Title: Nucleoporin 133 (NUP133) in Gallus gallus

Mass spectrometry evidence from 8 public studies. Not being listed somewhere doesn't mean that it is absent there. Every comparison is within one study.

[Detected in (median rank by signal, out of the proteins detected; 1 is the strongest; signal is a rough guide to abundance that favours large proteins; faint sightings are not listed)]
  midbrain; rank 400 of 5800 (1 study)
  bursa of Fabricius (Gallus gallus with Reticuloendotheliosis virus); rank 760 of 5600 (1 study)
  chondrogenic micromass culture; rank 1100 of 5900 (1 study)
  DT40 cells; rank 1000 of 5100 (2 studies, 640 to 1500)
  brain; rank 1900 of 6300 (1 study)
  liver; rank 3000 of 5300 (1 study)

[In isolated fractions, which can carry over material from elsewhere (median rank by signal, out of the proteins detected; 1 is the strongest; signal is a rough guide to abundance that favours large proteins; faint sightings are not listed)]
  DT40 cells, chromatin; rank 410 of 4200 (1 study)

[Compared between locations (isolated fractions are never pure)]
  migrasomes (collagen) vs cell body [Gallus gallus embryo cells]: 1.6-fold lower (n=3)
  migrasomes (trypsin) vs cell body [Gallus gallus embryo cells]: 1.6-fold lower (n=2)